PA14_38340 – Putative ring-cleaving dioxygenase in Pseudomonas aeruginosa [A0A0H2ZAF5]

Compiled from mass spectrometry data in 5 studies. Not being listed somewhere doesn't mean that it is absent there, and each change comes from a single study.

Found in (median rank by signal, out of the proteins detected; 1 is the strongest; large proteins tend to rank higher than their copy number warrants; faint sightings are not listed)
  pellicle biofilm — #550 of 1800 (1 study)
  cultured cells — #1500 of 2700 (3 studies, 970 to 1800)

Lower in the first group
  Pseudomonas aeruginosa PA14 cells grown in metal-replete chemically defined medium | 10 µM calprotectin vs untreated | 6.3× (n=5)
  Pseudomonas aeruginosa UCBPP-PA14 cells in MOPS minimal medium | nutrient-replete growth vs 48 h nitrogen starvation | 10× (n=4)
  Pseudomonas aeruginosa PA14 liquid cultures | 3 h vs 1 h of growth | 2.3× (n=4)
  Pseudomonas aeruginosa PA14 liquid cultures | 6 h vs 1 h of growth | 2× (n=4)